Equus caballus Ribosome binding protein 1 (RRBP1)

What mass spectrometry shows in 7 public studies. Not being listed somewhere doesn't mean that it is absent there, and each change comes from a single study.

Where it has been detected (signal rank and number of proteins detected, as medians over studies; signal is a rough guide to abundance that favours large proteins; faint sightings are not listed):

* myofibroblasts  no. 120 of 3200 (1 study)
* yolk sac fluid  no. 64 of 660 (1 study)
* dental pulp  no. 250 of 880 (1 study)
* superficial digital flexor tendon  no. 770 of 4600 (1 study)
* articular cartilage  no. 650 of 3000 (1 study)
* endometrium  no. 560 of 2000 (1 study)
* deep digital flexor tendon  no. 950 of 3900 (1 study)
* common digital extensor tendon  no. 960 of 3800 (1 study)
* right atrium  no. 1200 of 4800 (1 study)
* left atrium  no. 1400 of 4500 (1 study)
* right ventricle  no. 1500 of 4600 (1 study)
* left ventricle  no. 1700 of 4500 (1 study)